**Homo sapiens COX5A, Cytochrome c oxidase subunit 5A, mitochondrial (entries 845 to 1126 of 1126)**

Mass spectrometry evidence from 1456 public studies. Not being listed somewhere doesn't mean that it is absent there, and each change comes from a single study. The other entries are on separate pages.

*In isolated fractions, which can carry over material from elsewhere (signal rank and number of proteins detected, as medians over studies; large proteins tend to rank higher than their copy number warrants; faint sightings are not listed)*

• HEK293 cells, exported nanoparticle-condensate complexes  rank 100 of 2500 (1 study)
• substantia nigra, neuromelanin granules  rank 88 of 1800 (1 study)
• Kelly cells, plasma membrane  rank 120 of 3400 (1 study)
• brain, extracellular matrix  rank 80 of 1200 (1 study)
• HL-60 cells, nucleus  rank 100 of 1900 (1 study)
• NCCIT cells, membranes  rank 150 of 3400 (1 study)
• activated naive B cells, membranes  rank 47 of 290 (1 study)
• middle frontal gyrus, membranes  rank 120 of 1700 (1 study)
• L363 cells, cell surface  rank 160 of 3000 (1 study)
• HEK293F cells, microsomes  rank 170 of 3500 (1 study)
• pancreatic cancer cell lines, nucleus  rank 160 of 2800 (1 study)
• MCF7 cells, membrane and organelle fraction  rank 130 of 1800 (1 study)
• BV-173 cells, cell surface  rank 150 of 2500 (1 study)
• HEK293T cells, gel filtration complex fractions  rank 120 of 1500 (1 study)
• kidney tubulointerstitium, cellular fraction  rank 140 of 2000 (1 study)
• NCI-H358 cells in decellularized lung scaffold, extracellular matrix extract (Homo sapiens with Rattus norvegicus)  rank 180 of 3000 (1 study)
• U2OS cells, mitochondria-enriched membranes  rank 220 of 3900 (1 study)
• 16HBE14o- cells, microvesicles  rank 230 of 3800 (1 study)
• glomerulus, cellular fraction  rank 190 of 2300 (1 study)
• neuroblastoma xenograft, plasma membrane  rank 260 of 4300 (1 study)
• induced pluripotent stem cells, mitochondria-enriched membranes  rank 230 of 3300 (1 study)
• fetal cortex cerebroids, soluble ECM fraction  rank 220 of 2800 (1 study)
• BLaER1 cells, chromatin  rank 280 of 4800 (1 study)
• HCT116 cells, membranes  rank 230 of 3100 (2 studies, 200 to 260)
• MDA-MB-231 cells, membranes  rank 290 of 4300 (1 study)
• DOK cells, migrasomes  rank 220 of 2300 (1 study)
• iPSC-derived motor neurons, synaptosomes  rank 260 of 3300 (1 study)
• myeloma plasma cells, cell surface  rank 210 of 2000 (1 study)
• SUP-B15 cells, cell surface  rank 230 of 2300 (1 study)
• AMO-1 cells, cell surface  rank 250 of 2600 (3 studies, 130 to 570)
• EBV B lymphoblastoid cells, cell surface  rank 260 of 2700 (1 study)
• MM.1S cells, cell surface  rank 270 of 2900 (1 study)
• NLF cells, plasma membrane  rank 340 of 4300 (1 study)
• SH-SY5Y cells, plasma membrane  rank 350 of 4600 (1 study)
• RS4;11 cells, cell surface  rank 270 of 2600 (1 study)
• umbilical vein endothelial cells, mitochondria  rank 280 of 2900 (1 study)
• SH-SY5Y cells, mitochondria  rank 290 of 3000 (1 study)
• U2OS cells, chromatin  rank 300 of 3100 (1 study)
• NB-EBC1 cells, plasma membrane  rank 410 of 5000 (1 study)
• HEK293 cells, soluble fraction  rank 390 of 4300 (1 study)
• skin, amyloid fibril extract  rank 250 of 1900 (1 study)
• lung adenocarcinoma cell lines, membranes  rank 300 of 2200 (1 study)
• SEM cells, cell surface  rank 310 of 2400 (1 study)
• MIA PaCa-2 cells, membranes  rank 330 of 2300 (1 study)
• P493-6 cells, membranes  rank 360 of 2700 (1 study)
• virions (Human betaherpesvirus 5 with Homo sapiens)  rank 360 of 2800 (1 study)
• TOM-1 cells, cell surface  rank 340 of 2300 (1 study)
• Caco-2 cells, membranes  rank 370 of 2600 (1 study)
• PC-3 cells, membranes  rank 490 of 4600 (1 study)
• SU-DHL-5 cells, chromatin  rank 420 of 3400 (1 study)
• umbilical vein endothelial cells, mitochondria (Homo sapiens with Acinetobacter baumannii)  rank 370 of 2600 (1 study)
• U2OS cells, mitochondrial membranes  rank 440 of 3600 (1 study)
• IMR-90 cells, insoluble fraction  rank 630 of 7300 (1 study)
• cerebral cortex, microvessels  rank 600 of 6100 (1 study)
• retinal pigment epithelium, mitochondria-enriched fraction  rank 500 of 4100 (1 study)
• NBL-S cells, plasma membrane  rank 550 of 4800 (1 study)
• MCF7 cells, nucleus  rank 250 of 980 (1 study)
• SK-BR-3 cells, membranes  rank 400 of 2500 (1 study)
• MDA-MB-231 cells, extracellular vesicles  rank 370 of 2000 (1 study)
• substantia nigra, synaptosomes  rank 260 of 1100 (1 study)
• ARH-77 cells, cell surface  rank 410 of 2500 (1 study)
• cerebral cortex, insoluble fraction  rank 280 of 1200 (1 study)
• liver, low-speed pellet  rank 500 of 3600 (1 study)
• U2OS cells, mitochondria  rank 390 of 2100 (1 study)
• engineered vascular tissue, soluble extract  rank 760 of 8100 (1 study)
• HEK293 cells, nucleoplasm  rank 520 of 3700 (2 studies, 510 to 530)
• liver, microsomes  rank 530 of 3800 (1 study)
• bone marrow, extracellular vesicles  rank 260 of 950 (1 study)
• liver, RIPA-soluble fraction  rank 420 of 2200 (1 study)
• REH cells, cell surface  rank 440 of 2300 (1 study)
• PNT2 cells, membranes  rank 520 of 3000 (1 study)
• pancreatic cancer cell lines, cell surface  rank 570 of 3600 (1 study)
• spinal cord, synaptoneurosomes  rank 740 of 5500 (1 study)
• U2OS cells, nucleus  rank 480 of 2300 (2 studies, 84 to 870)
• fibroblasts, mitochondria  rank 480 of 2300 (1 study)
• fibroblasts, mitochondria-enriched membranes  rank 550 of 3100 (1 study)
• retina, lysis buffer extract  rank 690 of 4400 (1 study)
• brain microvascular endothelial cells, extracellular vesicles  rank 560 of 2900 (1 study)
• LAPC-4 cells, extracellular vesicles  rank 810 of 5600 (1 study)
• apoptotic bodies, extracellular vesicles  rank 520 of 2200 (1 study)
• hippocampus, lysis buffer extract  rank 720 of 4300 (1 study)
• dermal fibroblasts, extracellular matrix  rank 410 of 1400 (1 study)
• SH-SY5Y cells, extracellular neuromelanin-like granules  rank 470 of 1900 (1 study)
• IMR-5 cells, plasma membrane  rank 750 of 4500 (1 study)
• HEK293 cells, chromatin  rank 780 of 4500 (1 study)
• HepG2 cells, mitochondria  rank 480 of 1700 (1 study)
• trophectoderm stem cells, nanovesicles  rank 540 of 2100 (1 study)
• BxPC-3 cells, culture medium  rank 600 of 2600 (1 study)
• MCF-7 cells, extracellular vesicles  rank 550 of 2100 (1 study)
• glioblastoma cells, mitochondria-associated membranes  rank 1000 of 7500 (1 study)
• 16HBE14o- cells, microvesicles (Homo sapiens with Mycobacteroides abscessus)  rank 830 of 4500 (1 study)
• lung, extracellular vesicles  rank 530 of 1800 (1 study)
• angular gyrus, sarkosyl-insoluble fraction  rank 1100 of 7500 (1 study)
• cerebral cortex, synaptoneurosomes  rank 950 of 5400 (1 study)
• Caco-2 cells, culture medium  rank 600 of 2000 (1 study)
• HEK293T cells, lysosomes  rank 700 of 2700 (1 study)
• BEL-1 cells, cell surface  rank 690 of 2300 (1 study)
• IMR-90 cells, soluble fraction  rank 1200 of 7100 (1 study)
• rhabdomyosarcoma cells, membranes  rank 1000 of 4500 (1 study)
• foreskin fibroblasts, cytoplasm  rank 1300 of 5900 (1 study)
• NGP cells, plasma membrane  rank 1300 of 5500 (1 study)
• MDA-MB-231 cells, nucleus  rank 1300 of 4600 (1 study)
• fibroblasts, organelles  rank 1500 of 6700 (1 study)
• iPSC-derived cardiac fibroblast matrix, decellularized extracellular matrix  rank 1500 of 5700 (1 study)
• fibroblasts, organelles (Homo sapiens with Murine respirovirus)  rank 1700 of 6700 (1 study)

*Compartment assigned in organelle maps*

• mitochondrion  U2OS cells, NCI-H1568 cells, NCI-H1975 cells, NCI-H2009 cells, NCI-H727 cells, Flp-In 293 cells, MRC-5 cells, fibroblasts, HFFF2 cells, liver, HEK293 cells, SGBS adipocytes, THP-1 cells, iNeurons, iPSC-CMs, A549 cells

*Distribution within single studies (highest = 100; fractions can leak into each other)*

• prostate cancer cell lines 100, biliary tract cancer cell lines 99, upper aerodigestive tract cancer cell lines 83, haematopoietic and lymphoid cancer cell lines 77, down to pleura cancer cell lines 36
• MCF7 cells 100, SUM149PT cells 92, T47D cells 90, HCC1419 cells 79, down to MDA-MB-157 cells 48
• Kupffer cells 100, hepatocytes 92, hepatic stellate cells 22, liver sinusoidal endothelial cells 12
• BV-173 cells cell surface 100, EBV B lymphoblastoid cells cell surface 51, SUP-B15 cells cell surface 49, SEM cells cell surface 38, down to KOPN-8 cells cell surface 2
• OCI-AML2 cells 100, PL-21 cells 96, OCI-AML5 cells 95, HL-60 cells 95, down to ME-1 cells 43
• TT cells 100, SU.86.86 cells 91, KYSE-270 cells 81, COR-L24 cells 38
• spinal cord 100, subplate 62, cerebral cortex 52, striatum 47, down to cerebellar white matter 45
• Jurkat cells 100, CAL-33 cells 94, HEK293T cells 92, SK-N-AS cells 50
• HCT116 cells 100, HEK293T cells 91, U2OS cells 54, RPE1 cells 51
• SNU-387 cells 100, PH5CH hepatocytes 85, Huh7 cells 71, Hep3B cells 59, down to HLF cells 19
• MCF7 cells 100, K562 cells 83, NCI-H2030 cells 69, LPS141 cells 67, down to Jurkat cells 44
• Panc 10.05 cells 100, SW1990 cells 88, AsPC-1 cells 55, HPAC cells 36, down to MIA PaCa-2 cells 24
• PH5CM-LTb1 cells 100, PH5CH-LTm cells 93, SNU-387 cells 83, PH5CH cells 72, down to HLF cells 16
• SH-SY5Y cells 100, NBL-S cells 94, NLF cells 48
• bone marrow reticulocytes 100
• MCF10A cells 100, BT-549 cells 62, MDA-MB-231 cells 49
• fractions of HEK293T cells: whole 100, REEP5-positive ER membrane vesicles 38, microsomes 35
• fractions of HEK293T cells: whole 100, SEC61b-positive ER membrane vesicles 53, microsomes 43
• fractions of MDA-MB-231 cells: motile vesicles 100, blebbisomes 54, large extracellular vesicles 30, small extracellular vesicles 5

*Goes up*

• CR-1-31-B (10 nM, 36 h) vs DMSO [human A375 melanoma cells]: 1.5-fold (n=4)
• 3D culture vs 2D adherent culture, control shGFP cells [human A673 Ewing sarcoma cells]: 1.4-fold (n=3)
• 24 h after induction vs uninduced, both DMSO vehicle [chromatin fraction of human BLaER1 cells]: 1.9-fold (n=3)
• TWS119 (7 µmol/L) vs DMSO [chronically stimulated human primary CD8+ T cells expanded in culture]: 1.5-fold (n=3)
• 3 µM Compound X (18 h) vs DMSO vehicle [primary human intrahepatic cholangiocytes grown in culture]: 1.7-fold (n=3)
• conversion into adipocyte-like cells vs non-converted fibroblasts [normal human dermal fibroblasts cultured in vitro]: 2.7-fold (n=6)
• 60 days of differentiation vs undifferentiated stem cells [human neocortex-derived neuroepithelial stem cell cultures]: 1.8-fold (n=3)
• 90 days of differentiation vs undifferentiated stem cells [human neocortex-derived neuroepithelial stem cell cultures]: 1.7-fold (n=3)
• 120 days of differentiation vs undifferentiated stem cells [human neocortex-derived neuroepithelial stem cell cultures]: 2.7-fold (n=2)
• YRDC knockdown vs control knockdown, both in high threonine medium [human GSC456 glioblastoma stem cells]: 1.6-fold (n=4)
• naive (passage 12 of conversion) vs primed hESCs [acid-extracted nuclear proteins from human H9 embryonic stem cells]: 2.1-fold (n=4)
• passage 9 of conversion vs primed hESCs [acid-extracted nuclear proteins from human H9 embryonic stem cells]: 2.3-fold (n=4)
• NDUFS2 knockout vs wild type [human HEK293T cells]: 1.9-fold (n=3)
• HCMV infection (72 h) vs mock, in wild-type cells [human HFF-1 foreskin fibroblasts]: 1.5-fold (n=4)
• HCMV infection (72 h) vs mock, in ZAP knockout cells [human HFF-1 foreskin fibroblasts]: 1.6-fold (n=4)
• MERS-CoV infection (24 h) vs mock [human Huh7 hepatoma cells]: 2.2-fold (n=3)
• replicative senescent vs proliferative, both ATP-supplemented [NP-40-insoluble fraction of human IMR90 lung fibroblasts]: 2.3-fold (n=4)
• day 40 neurons vs undifferentiated iPSCs [human iPSC-derived NGN2-induced glial-free excitatory neurons (igNeurons) differentiated from iPSCs]: 1.8-fold (n=3)
• aneurysm tissue without thrombus vs control aorta [infrarenal abdominal aorta tissue from human adults]: 2-fold (n=5)
• day 60 vs day 5 of maturation, wild type [human iPSC-derived cardiomyocytes]: 5.6-fold (n=3)
• day 10 of neuronal differentiation vs undifferentiated iPSCs [human KOLF2.1J iPSCs differentiated into neurons in culture]: 2-fold (n=5)
• day 14 of neuronal differentiation vs undifferentiated iPSCs [human KOLF2.1J iPSCs differentiated into neurons in culture]: 2.1-fold (n=5)
• day 21 of neuronal differentiation vs undifferentiated iPSCs [human KOLF2.1J iPSCs differentiated into neurons in culture]: 2.1-fold (n=5)
• day 28 of neuronal differentiation vs undifferentiated iPSCs [human KOLF2.1J iPSCs differentiated into neurons in culture]: 2.7-fold (n=5)
• day 5 vs day 0 of doxycycline-induced NGN3 differentiation [human NGN3-inducible iPSC-derived neurons (NGN3m line) differentiated in culture]: 1.7-fold (n=3)
• day 5 vs day 3 of doxycycline-induced NGN3 differentiation [human NGN3-inducible iPSC-derived neurons (NGN3m line) differentiated in culture]: 1.9-fold (n=3)
• day 7 of differentiation vs day 0 iPSCs [human Ff-I01 iPSCs differentiated into hepatocyte-like cells in 2D culture]: 1.5-fold (n=3)
• day 11 of differentiation vs day 0 iPSCs [human Ff-I01 iPSCs differentiated into hepatocyte-like cells in 2D culture]: 1.4-fold (n=3)
• day 13 of differentiation vs day 0 iPSCs [human Ff-I01 iPSCs differentiated into hepatocyte-like cells in 2D culture]: 2-fold (n=3)
• day 17 of differentiation vs day 0 iPSCs [human Ff-I01 iPSCs differentiated into hepatocyte-like cells in 2D culture]: 3.9-fold (n=2)
• day 21 of differentiation vs day 0 iPSCs [human Ff-I01 iPSCs differentiated into hepatocyte-like cells in 2D culture]: 2.6-fold (n=3)
• basal-out suspension culture vs Matrigel culture, both in differentiation medium for 6 days [human jejunal enteroids derived from adult stem cells]: 2.2-fold (n=4)
• apical-out suspension culture vs Matrigel culture, both in differentiation medium for 6 days [human jejunal enteroids derived from adult stem cells]: 2.4-fold (n=4)
• differentiation day 3 (72 h) vs proliferating myoblasts (day -1) [immortalized human KM155C25 skeletal muscle satellite cells]: 1.3-fold (n=3)
• differentiation day 4 (96 h) vs proliferating myoblasts (day -1) [immortalized human KM155C25 skeletal muscle satellite cells]: 1.3-fold (n=3)
• hepatocellular carcinoma vs intrahepatic cholangiocarcinoma on normal liver [fresh-frozen tumour tissue from patients with liver or bile duct cancers]: 3.7-fold (n=6)
• M2a vs M1 polarization, both in 2D culture [human macrophages cultured on type I collagen]: 3.3-fold (n=2)
• palbociclib (7 days) vs DMSO, in serum-containing medium [human MDA-MB-231 breast cancer cells]: 1.3-fold (n=2)
• palbociclib (7 days) vs DMSO, serum-free medium for the last 24 h [human MDA-MB-231 breast cancer cells]: 1.4-fold (n=3)
• formalin-fixed paraffin-embedded vs fresh frozen preservation [WHO grade I meningioma tumour tissue from patients]: 1.8-fold (n=8)
• wild-type COX4I1 cDNA vs empty vector [mitochondria isolated from COX4I1-knockout human MOLM-13 leukemia cells]: 6.4-fold (n=3)
• interferon gamma (M1 polarisation) vs M-CSF-only control [surface proteins of human monocyte-derived macrophages differentiated in culture from CD14+ blood monocytes]: 1.9-fold (n=2)
• RMC-7977 (168 h) vs DMSO [human PANC-1 pancreatic cancer cells]: 1.5-fold (n=3)
• 5 uM brequinar (7 days) vs DMSO [human PaTu-8902 pancreatic cancer cells]: 1.8-fold (n=3)
• 10 µM TBBPA vs DMSO (8 days) [in vitro differentiated human SGBS adipocytes]: 1.7-fold (n=4)
• 10 µM TBBPS vs DMSO (8 days) [in vitro differentiated human SGBS adipocytes]: 1.9-fold (n=4)
• differentiation for 10 days vs undifferentiated, wild type [human SH-SY5Y neuroblastoma cells]: 1.9-fold (n=3)
• long-term endurance training vs untrained, in men [vastus lateralis skeletal muscle of adult men]: 1.4-fold (n=9)
• long-term endurance training vs untrained, in women [vastus lateralis skeletal muscle of adult women]: 1.4-fold (n=8)
• FB23-2 (8 µM, 24 h) vs DMSO [patient-derived SU-DIPGXIII diffuse midline glioma cells]: 1.8-fold (n=3)

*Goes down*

• dBET6-resistant vs parental [human A1847 ovarian cancer cells]: 2.2-fold (n=4)
• 12 h vs 0 h in culture, untreated [human A375 melanoma cells]: 1.4-fold (n=3)
• TGS1 knockdown vs control shRNA [human acute myeloid leukaemia cells]: 1.5-fold (n=3)
• Crohn's disease affected area vs control [ascending colon biopsies from pediatric patients]: 1.7-fold (n=32)
• ulcerative colitis affected area vs control [ascending colon biopsies from pediatric patients]: 1.5-fold (n=30)
• Crohn's disease affected area vs non-affected area [ascending colon biopsies from pediatric patients]: 1.6-fold (n=32)
• EBV infection (4 days) vs uninfected [primary B cells isolated from human peripheral blood and cultured]: 1.3-fold (n=3)
• BT-549 triple-negative breast cancer cells vs non-tumorigenic MCF-10A cells [human BT-549 breast cancer cells vs human MCF-10A breast epithelial cells]: 1.5-fold (n=9)
• RS-35d (20 µM, 24 h) vs DMSO vehicle [human BxPC-3 pancreatic ductal adenocarcinoma cells]: 2.2-fold (n=3)
• SARS-CoV-2 infection (24 h) vs mock [human Calu-3 cells]: 1.4-fold (n=3)
• day 25 vs day 0 of differentiation [human cerebral organoids derived from stem cells]: 1.8-fold (n=4)
• day 43 vs day 0 of differentiation [human cerebral organoids derived from stem cells]: 2.1-fold (n=4)
• day 70 vs day 0 of differentiation [human cerebral organoids derived from stem cells]: 2.6-fold (n=4)
• day 120 vs day 0 of differentiation [human cerebral organoids derived from stem cells]: 3.1-fold (n=4)
• colon tumour vs non-tumour mucosa [extracellular vesicles isolated from the interstitium of human colon tissue]: 2.5-fold (n=10)
• colorectal cancer tumor vs adjacent normal tissue [colon tissue from colorectal cancer patients]: 1.5-fold (n=45)
• colorectal adenocarcinoma vs matched benign colonic mucosa [colorectal adenocarcinoma tissue of colorectal cancer patients vs colonic mucosa of colorectal cancer patients]: 1.6-fold (n=15)
• CSC-enriched spheroids in serum-free 3D culture vs adherent parental cells in serum-containing medium [human HCT116 colorectal cancer cells]: 4.4-fold (n=3)
• COX6B1 knockout vs wild type [human HEK293 cells]: 1.9-fold (n=3)
• ATP5F1B knockout vs wild type [human HEK293 cells]: 1.9-fold (n=3)
• SDHA knockout vs control [human HEK293 cells]: 1.5-fold (n=3)
• MG132 vs DMSO in cysteine-free medium [human HEK293T cells]: 2-fold (n=4)
• HNF4A DNA-binding domain deletion vs wild type, at day 9 [hepatic progenitor cells (day 9 of differentiation) derived from human embryonic stem cells]: 2.4-fold (n=4)
• HNF4A SUMO consensus motif mutant (K365R, D367A) vs wild type, at day 9 [hepatic progenitor cells (day 9 of differentiation) derived from human embryonic stem cells]: 1.5-fold (n=4)
• HNF4A DNA-binding domain deletion vs wild type, at day 16 [immature hepatocytes (day 16 of differentiation) derived from human embryonic stem cells]: 1.8-fold (n=4)
• simvastatin (25 µM, 48 h) vs vehicle control [human HepG2 cells]: 2.5-fold (n=3, technical repeats)
• serum starvation (0.01% FBS, 1 day) vs complete medium [proliferative early-passage human IMR90 lung fibroblasts]: 1.6-fold (n=3)
• day 1 vs day 0 of neuronal differentiation [H9 human embryonic stem cells differentiating into induced neurons by NGN2 induction]: 1.3-fold (n=2)
• day 2 vs day 0 of neuronal differentiation [H9 human embryonic stem cells differentiating into induced neurons by NGN2 induction]: 1.3-fold (n=2)
• day 4 vs day 0 of neuronal differentiation [H9 human embryonic stem cells differentiating into induced neurons by NGN2 induction]: 1.6-fold (n=2)
• day 6 vs day 0 of neuronal differentiation [H9 human embryonic stem cells differentiating into induced neurons by NGN2 induction]: 1.4-fold (n=2); this study has 4 more such comparisons
• day 15 vs day 9 of differentiation [human iPSC-derived NGN2-induced glial-free excitatory neurons (igNeurons) differentiated from iPSCs]: 1.7-fold (n=3)
• Crohn's disease vs healthy control [intestinal biopsies (ileum or colon) from newly diagnosed, treatment-naive patients and healthy controls]: 1.8-fold (n=67)
• ATP6V1E1 knockdown vs non-targeting control [lysosomes isolated by Lyso-IP from human K562 CRISPRi cells (total lysosomal extract)]: 1.3-fold (n=3)
• diabetic kidney disease vs non-diseased kidney [formalin-fixed paraffin-embedded kidney explant tissue from humans]: 1.7-fold (n=5)
• hepatocellular carcinoma tumor vs adjacent non-tumor tissue [liver tissue from patients with hepatocellular carcinoma]: 2.3-fold (n=124)
• lung adenocarcinoma vs matched adjacent normal lung [surgically resected lung tissue from lung adenocarcinoma patients]: 2.2-fold (n=22)
• CL1-5 cell line vs CL1-0 cell line [membrane proteins from human lung adenocarcinoma cell lines]: 4.8-fold (n=3)
• 25% cell-free amniotic fluid vs none, both with TGFb [human LX2 hepatic stellate cells]: 1.7-fold (n=3)
• M1 macrophages vs monocytes [monocyte-derived myeloid cells from healthy human blood donors vs monocytes from healthy human blood donors]: 2.5-fold (n=3)
• M2 macrophages vs monocytes [monocyte-derived myeloid cells from healthy human blood donors vs monocytes from healthy human blood donors]: 4.3-fold (n=3)
• TGF-β1 (10 days) vs untreated [human MCF10A cells]: 1.4-fold (n=2)
• long-term estrogen-deprived (LTED) vs parental, both serum-starved and unstimulated [human MCF7 breast cancer cells]: 1.6-fold (n=3)
• fixed for 24 h (1) vs fresh [single human MDA cells]: 1.9-fold (n=19)
• TR-57 (150 nM, 48 h) vs DMSO vehicle [human MDA-MB-231 triple-negative breast cancer cells]: 2.6-fold (n=11)
• MDA-MB-231 triple-negative breast cancer cells vs non-tumorigenic MCF-10A cells [human MDA-MB-231 breast cancer cells vs human MCF-10A breast epithelial cells]: 2-fold (n=9)
• FT709 (10 µM, 24 h) vs DMSO [human MDA-MB-231 breast cancer cells]: 1.5-fold (n=4)
• COX4I1 sgRNA vs control sgRNA [mitochondria isolated from human MOLM-13 Cas9-expressing leukemia cells]: 4-fold (n=3)
• day 21 neural stem cells vs day 0 iPSCs [3D neural stem cell spheroids derived from human SBAD2 iPSCs by neural induction vs human SBAD2 induced pluripotent stem cells]: 1.7-fold (n=5)
• 100 nM IMP1088 for 18 h vs DMSO [membrane proteins enriched by Triton X-114 phase separation from human P493-6 cells]: 2.3-fold (n=4)
• pancreatoblastoma vs normal [formalin-fixed paraffin-embedded pancreas tissue from people]: 1.9-fold (n=9)
• pancreatic ductal adenocarcinoma vs normal [formalin-fixed paraffin-embedded pancreas tissue from people]: 1.8-fold (n=9)
• PC3 prostate cancer cells vs benign RWPE-1 cells, both in MEM [human PC3 prostate cancer cells vs human RWPE-1 benign prostate epithelial cells]: 1.5-fold (n=3)
• STAU1 knockdown vs control [human RD embryonal rhabdomyosarcoma cells]: 1.6-fold (n=3)
• day 18 vs day 0 of neuronal induction, 3D culture [human ReNcell neural stem cells differentiated into neurons]: 1.5-fold (n=2)
• 48 h after enzymatic dissociation vs undissociated monolayer [human induced pluripotent stem cell-derived retinal pigment epithelium monolayers]: 1.4-fold (n=3)
• SORD neuropathy vs healthy controls [gastrocnemius muscle biopsies from humans]: 11-fold (n=3)
• 2 days after wounding vs 1 day after wounding [full-thickness skin biopsies from leg wounds of healthy older adults]: 1.6-fold (n=14)
• periprosthetic joint infection vs non-infectious arthroplasty failure [sonicate fluid from arthroplasty components removed at revision surgery from people]: 2.5-fold (n=24)
• MZ1-resistant vs parental [human SUM159 breast cancer cells]: 1.9-fold (n=4)
• 40 nM bis-HTE-dd-cGAMP for 18 h vs untreated [human THP-1 monocytic cells]: 1.8-fold (n=4)
• DON plus prostratin vs untreated [human U1 promonocytic cells latently infected with HIV-1]: 1.3-fold (n=3)
• reconditioning with whole blood vs decellularized [tissue-engineered human veins]: 1.5-fold (n=15)

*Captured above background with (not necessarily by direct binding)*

• biotin-labelled surface pull-down vs no-biotin control [surface-biotinylated proteins from immortalized human astrocyte cell line]: quantified only in Astro biotin (n=3)
• GFP-ERCC1 pull-down vs GFP alone, untreated [anti-GFP pull-downs from human ERCC1-deficient cells expressing GFP constructs]: quantified only in ERCC1 WT (n=4)
• GFP-ERCC1 R156W pull-down vs GFP alone, untreated [anti-GFP pull-downs from human ERCC1-deficient cells expressing GFP constructs]: quantified only in R156W (n=4)
• GFP-ERCC1 R156W pull-down vs GFP alone, after UV [anti-GFP pull-downs from human ERCC1-deficient cells expressing GFP constructs]: 2.3-fold (n=4)
• COX4-Flag pull-down vs COA7 knockout control [anti-FLAG pull-downs from human cultured cells]: 110-fold (n=3)
• TMEM126A-Flag pull-down vs wild-type control, digitonin [anti-FLAG pull-downs from human cultured cells]: 4.6-fold (n=3)
• PHB2-BirA*-Flag pull-down vs BirA*-Flag alone [streptavidin pull-downs from human cultured cells expressing BirA*-Flag fusions]: 7.9-fold (n=3)
• HDAC1-FLAG pull-down vs control pull-down [anti-FLAG pull-downs from human HAP1 cells]: 2.3-fold (n=3)
• FLAG-SFXN4 pull-down vs control pull-down [anti-FLAG pull-downs from human HEK293 cells]: 13-fold (n=3)
• COX4-FLAG pull-down vs untagged control [anti-FLAG pull-downs from human HEK293 cells]: 1900-fold (n=3)
• MTS-APEX2 labelling pull-down vs negative control [streptavidin pull-downs of biotin-labelled proteins from human HEK293 cells expressing mitochondrial matrix-targeted APEX2]: 77-fold (n=3)
• FLAG-TOM20 pull-down vs control pull-down [anti-FLAG pull-downs of mitochondria from human HEK293 Flp-In T-REx cells]: 5.8-fold (n=4)
• GFP-NRBP1 pull-down vs wild-type cells (no GFP), both treated with 0.5 M sorbitol for 30 min [anti-GFP pull-downs from human HEK293 cells]: 2.1-fold (n=5, technical repeats)
• Strep-tagged ubiquitin pull-down vs empty beads [Strep-Tactin pull-downs from human HEK293T whole cell extract]: 3.2-fold (n=3)
• APEX-p62 pull-down vs APEX alone [APEX proximity-labelling pull-downs from human HEK293T cells]: 2.2-fold (n=5)
• MCP-VP16x2-BEL1 pull-down vs unfused MCP pull-down [anti-FLAG pull-downs from human HEK293T cells expressing dCas9 and a CXCR4-targeting gRNA]: quantified only in VP16x2-BEL1 (n=4)
• MCP-VIRF2-ICP4-11-MLLx3 pull-down vs unfused MCP pull-down [anti-FLAG pull-downs from human HEK293T cells expressing dCas9 and a CXCR4-targeting gRNA]: quantified only in VIRF2-ICP4-MLLx3 (n=4)
• ER-tag anti-HA IP vs control-tag IP [human HEK293T cells expressing EMC3-mScarlet epitope-tag constructs]: quantified only in ER IP (n=3)
• CDK11 pull-down vs rabbit IgG, DMSO-treated cells [pull-downs from nuclear and chromatin lysates of human THP-1 cells]: quantified only in CDK11 DMSO (n=3)

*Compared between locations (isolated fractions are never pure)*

• primary adipocytes vs stromal vascular fraction [Homo sapiens]: 2.1-fold higher (n=7)
• density fraction 4 (endo-lysosomal-enriched EVs) vs fraction 1 (plasma membrane-enriched EVs) [extracellular vesicles isolated by density gradient from postmortem brain tissue of individuals with Alzheimer's disease]: 2.3-fold higher (n=8)
• density fraction 7 (mitochondria-enriched EVs) vs fraction 4 (endo-lysosomal-enriched EVs) [extracellular vesicles isolated by density gradient from postmortem brain tissue of individuals with Alzheimer's disease]: 8.3-fold higher (n=8)
• density fraction 8 vs fraction 1 [extracellular vesicles isolated by density gradient from postmortem brain tissue of individuals with Alzheimer's disease]: 26-fold higher (n=5)
• membrane/organelle fraction vs cytosol, resting cells [Homo sapiens CD4+ T cells]: 5.9-fold higher (n=3)
• fibroblastic foci vs IPF alveoli [laser-capture microdissected formalin-fixed lung tissue from humans]: 1.9-fold lower (n=12)
• foreskin fibroblasts vs HS980 embryonic stem cells [Homo sapiens]: 1.3-fold lower (n=3)
• HCT116 vs HCT15 cells, both with BSA vehicle [Homo sapiens]: 1.5-fold higher (n=6)
• microsomes vs cell lysate [human HEK293T cells expressing cleavable epitope-tagged REEP5]: 2.8-fold lower (n=3)
• microsomes vs cell lysate [human HEK293T cells expressing cleavable epitope-tagged SEC61b]: 2.4-fold lower (n=3)
• hepatic stellate cells vs hepatocytes [Homo sapiens]: 3.7-fold lower (n=3)
• HepG2 cells vs PH5CH hepatocytes [Homo sapiens]: 2.8-fold lower (n=3)
• neurites vs somata, wild-type ZNF804A [Homo sapiens iPSC-derived cortical neurons]: 1.8-fold lower (n=5)
• 30,000 g pellet vs 10,000 g pellet [extracellular vesicles from conditioned medium of human Jurkat cells]: 2.5-fold lower (n=3)
• 100,000 g pellet vs 10,000 g pellet [extracellular vesicles from conditioned medium of human Jurkat cells]: 4.8-fold lower (n=3)
• liver sinusoidal endothelial cells vs hepatocytes [Homo sapiens]: 7.4-fold lower (n=3)
• MCF-7 vs HEK293 cells [Homo sapiens]: 1.5-fold higher (n=3)
• MoVes vs small EVs [extracellular vesicles from human MDA-MB-231 breast cancer cells]: 21-fold higher (n=3)
• stroma vs tumor epithelium [Homo sapiens]: 2.1-fold lower (n=15)
• PC3 vs 22RV1 cells, both vehicle controls in full medium [Homo sapiens]: 4.6-fold lower (n=2)
• small extracellular vesicles vs cell lysate [human SW480 colorectal cancer cells]: quantified only in SW480 lysate (n=3)
• small membrane-bound remnants vs cell lysate [human SW480 colorectal cancer cells]: quantified only in SW480 lysate (n=3)
• type 2 vs type 1 fibres, before training [Homo sapiens]: 1.7-fold lower (n=4)
• white matter vs cortex in control brain [laser-microdissected formalin-fixed post-mortem human brain tissue]: 2.6-fold lower (n=3)

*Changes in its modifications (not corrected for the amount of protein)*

• K115 acetylation (P20674): HDAC3 knockout with catalytically inactive HDAC3 vs wild type [human HAP1 cells]: 1.4-fold lower (n=3)